Ftdc2 – Ferritin, Mus musculus

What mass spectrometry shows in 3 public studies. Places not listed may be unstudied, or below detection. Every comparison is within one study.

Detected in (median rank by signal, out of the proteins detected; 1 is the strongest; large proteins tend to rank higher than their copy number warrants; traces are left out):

  full-grown oocytes; rank 70 of 4200 (1 study)
  oocytes and preimplantation embryos; rank 75 of 2600 (1 study)
  mini-oocytes; rank 1400 of 6000 (1 study)

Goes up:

  oocytes isolated from mouse ovaries; postnatal day 10 vs day 5: 4.8× (n=6)
  oocytes isolated from mouse ovaries; postnatal day 15 vs day 10: 5.1× (n=6)

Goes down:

  oocyte-like cells (mini-oocytes) induced in culture from mouse embryonic stem cells vs fully grown oocytes collected from ovaries of mice; 4F mini-oocytes (day 21) vs in vivo fully grown oocytes: 34× (n=3)
  oocyte-like cells (mini-oocytes) induced in culture from mouse embryonic stem cells vs fully grown oocytes collected from ovaries of mice; 8F mini-oocytes (day 21) vs in vivo fully grown oocytes: 24× (n=3)